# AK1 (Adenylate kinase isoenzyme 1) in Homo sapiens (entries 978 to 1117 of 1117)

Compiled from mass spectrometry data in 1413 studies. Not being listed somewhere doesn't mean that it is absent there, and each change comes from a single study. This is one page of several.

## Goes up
• tamoxifen-resistant (TAMR) cells with 4-hydroxytamoxifen vs parental cells in normal medium — human MCF7 breast cancer cells — 1.6× (n=3)
• pomalidomide (24 h) vs DMSO — human MM.1S multiple myeloma cells — 1.5× (n=2)
• YKL-06-102 (24 h) vs DMSO — human MM.1S multiple myeloma cells — 1.4× (n=2)
• PMA (96 h) vs untreated — human MO3.13 oligodendroglial cell line — 2.7× (n=3)
• PMA vs untreated — human MO3.13 oligodendroglial cell line — 3× (n=3)
• differentiation time point 10 vs time point 1 — human iPSC-derived patterned motor neurons — 3.8× (n=2)
• CAF-induced MDSC vs immature dendritic cells — monocyte-derived myeloid cells from healthy human blood donors — 3.2× (n=3)
• IGF1 supplementation vs none, day 5 of differentiation — primary human myotubes differentiated in culture from skeletal muscle myoblasts in serum-free medium — 1.8× (n=4)
• IGF1 supplementation vs none, day 7 of differentiation — primary human myotubes differentiated in culture from skeletal muscle myoblasts in serum-free medium — 1.5× (n=4)
• IGF1 supplementation vs none, day 8 of differentiation — primary human myotubes differentiated in culture from skeletal muscle myoblasts in serum-free medium — 1.6× (n=4)
• IGF1 supplementation vs none, day 9 of differentiation — primary human myotubes differentiated in culture from skeletal muscle myoblasts in serum-free medium — 1.6× (n=4); this study has 3 more such comparisons
• neural progenitor cells vs pluripotent stem cells — neural progenitor cells differentiated from human induced pluripotent stem cells vs human induced pluripotent stem cells — 4.9× (n=6)
• day 21 neural stem cells vs day 0 iPSCs — 3D neural stem cell spheroids derived from human SBAD2 iPSCs by neural induction vs human SBAD2 induced pluripotent stem cells — 2.7× (n=5)
• EZH2 inhibitor vs DMSO — human OCI-Ly18 diffuse large B cell lymphoma cells — quantified only in EZH2 inhibitor (n=4)
• DOT1L inhibitor plus EZH2 inhibitor vs DMSO — human OCI-Ly18 diffuse large B cell lymphoma cells — quantified only in Combination (n=4)
• RMC-7977 (168 h) vs DMSO — human PANC-1 pancreatic cancer cells — 1.7× (n=3)
• 5 uM brequinar (7 days) vs DMSO — human PaTu-8902 pancreatic cancer cells — 1.9× (n=3)
• STAU1 knockdown vs control — human RD embryonal rhabdomyosarcoma cells — 1.7× (n=3)
• blood frozen at -80 °C for 21 days vs fresh, ultracentrifuged vesicles — erythrocyte membrane vesicles from human donor erythrocytes, purified by ultracentrifugation on a citrate cushion — quantified only in purified EMVs, frozen (n=3)
• day 3 vs day 0 of neuronal induction, 2D culture — human ReNcell neural stem cells differentiated into neurons — 1.8× (n=2)
• day 8 vs day 0 of neuronal induction, 2D culture — human ReNcell neural stem cells differentiated into neurons — 3.2× (n=2)
• day 18 vs day 0 of neuronal induction, 2D culture — human ReNcell neural stem cells differentiated into neurons — 2.3× (n=2)
• day 3 vs day 0 of neuronal induction, 3D culture — human ReNcell neural stem cells differentiated into neurons — 1.5× (n=2); this study has 2 more such comparisons
• palbociclib alone (enlarged) vs palbociclib plus Torin1 for 6 days — human RPE1 cells arrested in G1 with palbociclib — 1.7× (n=3)
• FT671 vs DMSO, undifferentiated — human SH-SY5Y neuroblastoma cells — 1.5× (n=3)
• keloid scar vs adjacent normal skin — normal skin tissue adjacent to keloid scars from patients — 2.5× (n=6)
• ELX/TEZ/IVA treatment vs baseline before treatment — sputum of people with cystic fibrosis — 1.9× (n=23)
• 8 days vs 0 min of differentiation — human pluripotent stem cells differentiating into cerebral organoids — 1.4× (n=4)
• DOT1L inhibitor vs DMSO — human SU-DHL-6 diffuse large B cell lymphoma cells — 1.9× (n=4)
• EZH2 inhibitor vs DMSO — human SU-DHL-6 diffuse large B cell lymphoma cells — 2.3× (n=4)
• DOT1L inhibitor plus EZH2 inhibitor vs DMSO — human SU-DHL-6 diffuse large B cell lymphoma cells — 3.8× (n=4)
• postoperative leakage vs no leakage, day 1 after surgery — postoperative abdominal drain fluid from patients after pancreatic surgery — 1.9× (n=14)
• day 60 vs day 40 — intact dorsal forebrain-enriched telencephalic organoids grown from human H9 embryonic stem cells — 1.4× (n=3)
• semantic dementia vs non-demented controls — laser-microdissected grey matter of temporal cortex from human post-mortem brain — 1.7× (n=22)
• TNF plus cycloheximide (4 h) vs before treatment — culture supernatant of human THP-1 cells — quantified only in 4 h (n=4)
• PMA-differentiated M0 macrophages vs undifferentiated THP-1 monocytes — PMA-differentiated human THP-1 macrophages vs human THP-1 cells — 1.6× (n=3)
• reconditioning with whole blood vs decellularized — tissue-engineered human veins — 4× (n=15)
• TA shRNA knockdown vs no knockdown, both with doxycycline for 9 days — human WaGa Merkel cell carcinoma cells — 1.5× (n=3)
• TA shRNA knockdown vs wild type (10 days) — human WaGa Merkel cell carcinoma cells — 1.5× (n=3)
• MS chronic inactive lesion vs control white matter — laser-microdissected formalin-fixed post-mortem human brain tissue — 4.3× (n=3)

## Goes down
• 22Rv1 prostate cancer cells vs benign RWPE-1 cells, both in MEM — human 22Rv1 prostate cancer cells vs human RWPE-1 benign prostate epithelial cells — 1.6× (n=3)
• bone marrow (immature) reticulocytes vs circulating reticulocytes — human bone marrow reticulocytes vs human circulating reticulocytes isolated from peripheral blood — 1.6× (n=4)
• BT-549 triple-negative breast cancer cells vs non-tumorigenic MCF-10A cells — human BT-549 breast cancer cells vs human MCF-10A breast epithelial cells — 1.7× (n=9)
• 3D culture vs 2D culture — human C3A hepatocellular carcinoma cells — 1.8× (n=3)
• 96 h after BCR stimulation vs before stimulation — primary chronic lymphocytic leukemia B cells from peripheral blood of patients, cultured ex vivo — 2.2× (n=6)
• STIL vs FOXJ1-negative epithelium — laser-microdissected epithelial cells from human fallopian tube lesions and high-grade serous carcinoma — 2.3× (n=8)
• invasive carcinoma vs FOXJ1-negative epithelium — laser-microdissected epithelial cells from human fallopian tube lesions and high-grade serous carcinoma — 5.4× (n=6)
• filaggrin shRNA knockdown vs scrambled shRNA control — human HaCaT keratinocyte cells transduced with lentiviral shRNA — 1.8× (n=4)
• Barth syndrome vs non-failing donors — left ventricular heart tissue of humans — 2× (n=13)
• cPDS vs untreated — human HEK293T cells — 1.6× (n=5)
• MG132 vs DMSO in complete medium — human HEK293T cells — 1.6× (n=4)
• HCMV infection (72 h) vs mock, in wild-type cells — human HFF-1 foreskin fibroblasts — 1.9× (n=4)
• MG132 (from 2 h after infection) vs no MG132, in vaccinia virus infection at 12 h — human HFFF-TERT fibroblasts — 1.4× (n=3)
• Torin2 (24 h) vs DMSO — human HMC3 microglial cells — 1.7× (n=3)
• PSTK knockout vs wild type, both treated with BSO — human HT-1080 cells — 1.7× (n=5)
• 10 µM DUBTAC A1 (48 h) vs DMSO — human Huh7 cells — 1.8× (n=3)
• iPSC 201B7 vs parental dermal fibroblasts — human induced pluripotent stem cells 201B7 vs human dermal fibroblasts HDF1388 in culture — 6.9× (n=3)
• aneurysm tissue without thrombus vs control aorta — infrarenal abdominal aorta tissue from human adults — 2.8× (n=5)
• TNFα and IL-1β stimulation (14 days) vs unstimulated — small extracellular vesicles from the supernatant of human iPSC-derived astrocytes — 3.3× (n=5)
• day 7 of differentiation vs day 0 iPSCs — human Ff-I01 iPSCs differentiated into hepatocyte-like cells in 2D culture — 1.8× (n=3)
• day 9 of differentiation vs day 0 iPSCs — human Ff-I01 iPSCs differentiated into hepatocyte-like cells in 2D culture — 1.9× (n=3)
• day 11 of differentiation vs day 0 iPSCs — human Ff-I01 iPSCs differentiated into hepatocyte-like cells in 2D culture — 3.1× (n=3)
• day 13 of differentiation vs day 0 iPSCs — human Ff-I01 iPSCs differentiated into hepatocyte-like cells in 2D culture — 4.6× (n=3)
• day 17 of differentiation vs day 0 iPSCs — human Ff-I01 iPSCs differentiated into hepatocyte-like cells in 2D culture — 3.6× (n=2)
• hepatocellular carcinoma tumor vs adjacent non-tumor tissue — liver tissue from patients with hepatocellular carcinoma — 1.8× (n=124)
• idiopathic pulmonary fibrosis vs control — lung tissue biopsies from adult patients — 1.6× (n=11)
• lung adenocarcinoma vs matched adjacent normal lung — surgically resected lung tissue from lung adenocarcinoma patients — 2.3× (n=22)
• lung tumor vs normal tumor-adjacent tissue — lung tissue of non-small cell lung cancer patients — 2.9× (n=25)
• squamous cell carcinoma vs adenocarcinoma — early-stage non-small cell lung cancer tumours — 1.5× (n=32)
• large cell carcinoma vs adenocarcinoma — early-stage non-small cell lung cancer tumours — 1.4× (n=22)
• large cell neuroendocrine carcinoma vs adenocarcinoma — early-stage non-small cell lung cancer tumours — 1.5× (n=10)
• squamous cell carcinoma vs adenocarcinoma — primary non-small cell lung tumours from patients — 2.9× (n=24)
• day 59 duct-like organoids vs day 13 pancreatic progenitors — pancreatic cells differentiated in vitro from human embryonic stem cell line HUES8 — 1.5× (n=3)
• PC3 prostate cancer cells vs benign RWPE-1 cells, both in MEM — human PC3 prostate cancer cells vs human RWPE-1 benign prostate epithelial cells — 2× (n=3)
• 48 h after enzymatic dissociation vs undissociated monolayer — human induced pluripotent stem cell-derived retinal pigment epithelium monolayers — 1.4× (n=3)
• 10 µM TBBPA vs DMSO (8 days) — in vitro differentiated human SGBS adipocytes — 1.6× (n=4)
• lesional vs normally looking skin of psoriasis patients — skin biopsies of human volunteers and psoriasis patients — 1.7× (n=5)
• leiomyosarcoma vs undifferentiated pleomorphic sarcoma — formalin-fixed paraffin-embedded soft tissue sarcoma tumours from patients — 1.6× (n=10)
• MVA infection (12 h) vs mock-infected (12 h) — PMA-differentiated human THP-1 macrophages — 1.3× (n=2)
• c-Myc transformed vs hTERT/SV40 immortalized — human TIG-3 diploid fibroblasts — 1.8× (n=4)

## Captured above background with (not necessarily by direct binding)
• nanoparticle set B enrichment vs no nanoparticles — human cerebrospinal fluid peptides in the flow-through of mixed-mode anion exchange glycopeptide enrichment — 3.9× (n=2)
• anti-TOMM20 antibody vs control IgG — antibody-guided proximity-labeling pull-downs from human HEK293T cells — 4.5× (n=3)
• Ap3A photoaffinity probe with UV vs beads only — streptavidin pull-downs from human HEK293T cell lysate — quantified only in Ap3A probe (n=3)
• Ap3A photoaffinity probe vs control compound con-1 — streptavidin pull-downs from human HEK293T cell lysate — quantified only in Ap3A probe (n=3)
• Ap3A photoaffinity probe with UV vs without UV — streptavidin pull-downs from human HEK293T cell lysate — quantified only in Ap3A probe (n=3)
• APEX2-HspB2 with equimolar HspB3 vs APEX2-NLS control — streptavidin pull-downs of biotinylated proteins from human HEK293T cells — quantified only in HspB2 + HspB3 equimolar (n=2)
• 3D spheroids (tumor-initiating cell enriched) vs 2D culture — human L3.6pl pancreatic cancer cells — 1.4× (n=2)

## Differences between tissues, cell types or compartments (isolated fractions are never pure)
• embryonal carcinoma cells vs foreskin fibroblasts — Homo sapiens — 3.1× lower (n=3)
• anion exchange late peak vs protein extract — guanidine-HCl extracts of thoracic aortic aneurysm tissue from patients — 4.7× lower (n=3)
• anion exchange early peak vs protein extract — guanidine-HCl extracts of thoracic aortic aneurysm tissue from patients — 5.1× lower (n=3)
• heparin cation exchange peak vs protein extract — guanidine-HCl extracts of thoracic aortic aneurysm tissue from patients — 2.3× lower (n=4)
• isolated cerebral vessels vs bulk cortical tissue — cortical brain tissue of healthy adult humans — 10× lower (n=4)
• DCX-YFP high vs DCX-YFP negative cells, time point 1 — FACS-sorted cells from human cerebral organoids carrying a DCX-YFP reporter — 2× higher (n=3)
• cortical plate vs ventricular zone — microdissected layers of human developing neocortex — 3.6× higher (n=4, technical repeats)
• nucleus vs cytoplasm in mock-infected cells — Homo sapiens cultured cells — 8× lower (n=4)
• cultured fibroblasts vs cultured keratinocytes — Homo sapiens — 5.2× higher (n=5)
• exomeres vs extracellular vesicle pellet, 3D culture — conditioned medium of human DiFi colorectal cancer cells — 8.7× lower (n=3)
• supermeres vs extracellular vesicle pellet, 3D culture — conditioned medium of human DiFi colorectal cancer cells — 5.1× lower (n=3)
• embryonic stem cells vs foreskin fibroblasts — Homo sapiens — 21× lower (n=3)
• epithelium overlying fibroblastic foci vs IPF alveoli — laser-capture microdissected formalin-fixed lung tissue from humans — 1.6× lower (n=11)
• FOXJ1-positive vs FOXJ1-negative epithelium — laser-microdissected epithelial cells from human fallopian tube lesions and high-grade serous carcinoma — 4.6× higher (n=25)
• fibroblastic focus vs adjacent alveoli — Homo sapiens — 2.1× lower (n=6)
• fibroblastic foci vs IPF alveoli — laser-capture microdissected formalin-fixed lung tissue from humans — 1.5× lower (n=12)
• fibroblasts vs iPSCs — Homo sapiens — 4.3× higher (n=3)
• foreskin fibroblasts vs H9 embryonic stem cells — Homo sapiens — 3.1× higher (n=3)
• foreskin fibroblasts vs HS980 embryonic stem cells — Homo sapiens — 2.8× higher (n=3)
• nuclear vs cytoplasmic fraction, mock-infected — Homo sapiens foreskin fibroblasts — 9× lower (n=3)
• yellow vs red HAVOC partition — FFPE IDH-wild-type glioblastoma tissue sections — 2× higher (n=3)
• nuclear fraction vs cytoplasmic fraction — Homo sapiens HEK293F cells — 9.5× lower (n=4)
• microsomes vs cell lysate — human HEK293T cells expressing cleavable epitope-tagged REEP5 — 1.4× lower (n=3)
• microsomes vs cell lysate — human HEK293T cells expressing cleavable epitope-tagged SEC61b — 1.5× lower (n=3)
• HT-29 cells vs iPSCs — Homo sapiens — 2.6× higher (n=3)
• HUVECs vs iPSCs — Homo sapiens — 9.4× higher (n=3)
• hiPS cells vs HEK293 cells, both carrying inducible KRAB-dCas9 — Homo sapiens — 2.8× lower (n=3)
• neurites vs somata, wild-type ZNF804A — Homo sapiens iPSC-derived cortical neurons — 1.5× higher (n=5)
• KURAMOCHI vs OVSAHO cells — Homo sapiens — quantified only in KURAMOCHI (n=6)
• KURAMOCHI vs CAOV3 cells — Homo sapiens — 2.7× higher (n=6)
• blood vessels vs alveoli — laser-microdissected formalin-fixed paraffin-embedded lung sections from people with idiopathic pulmonary fibrosis — 3.3× higher (n=3)
• nucleus vs whole cell input — human neural stem cells — 4.1× lower (n=4)
• nucleus vs cytosol — human neural stem cells — 5.3× lower (n=4)
• hSYN1::dTomato+ neurons vs SOX2::EGFP+ progenitors at day 40 — Homo sapiens — 1.9× higher (n=3)
• hSYN1::dTomato+ neurons vs SOX2::EGFP+ progenitors at day 60 — Homo sapiens — 2× higher (n=3)
• hSYN1::dTomato+ neurons vs SOX2::EGFP+ progenitors at day 90 — Homo sapiens — 1.9× higher (n=3)
• hSYN1::dTomato+ neurons vs SOX2::EGFP+ progenitors at day 120 — Homo sapiens — 2× higher (n=3)
• PC3 vs 22RV1 cells, both vehicle controls in full medium — Homo sapiens — 1.9× lower (n=2)
• red blood cells vs dermal interstitial fluid — Homo sapiens — 15× higher (n=5)
• RKO cells vs iPSCs — Homo sapiens — 4.5× higher (n=3)
• type II vs type I fibers, before training — Homo sapiens skeletal muscle — 2.5× higher (n=12)
• type II vs type I fibers, before training — Homo sapiens skeletal muscle — 2.4× higher (n=12)
• fast-twitch vs slow-twitch fibers, before training — Homo sapiens skeletal muscle fibers — 2.8× higher (n=5)
• skull vs pelvis — Homo sapiens — 1.6× higher (n=15)
• small membrane-bound remnants vs cell lysate — human SW620 colorectal cancer cells — 1.6× higher (n=3)
• fibroblast-like synoviocytes vs mesenchymal stromal cells — Homo sapiens — 2.9× higher (n=5)
• extruded nanovesicles vs whole cell lysate — Homo sapiens trophectoderm stem cells — 2.4× lower (n=5)
• extracellular vesicles vs whole cell lysate — Homo sapiens trophectoderm stem cells — 1.6× higher (n=6)
• type 2 vs type 1 fibres, before training — Homo sapiens — 2.1× higher (n=4)
• whole adipose tissue vs stromal vascular fraction — Homo sapiens — 1.8× higher (n=7)
• purified myelin vs white matter homogenate — Homo sapiens white matter — 6.9× lower (n=2)

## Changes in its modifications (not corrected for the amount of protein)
• K166 ubiquitylation (GlyGly on lysine) (P00568): atrial fibrillation vs sinus rhythm — left atrial appendage tissue of patients undergoing cardiac valve surgery — 1.5× lower (n=3)
• S178 phosphorylation (P00568): 10% serum (10 min) vs untreated — human HaCaT cells — 8.7× lower (n=4)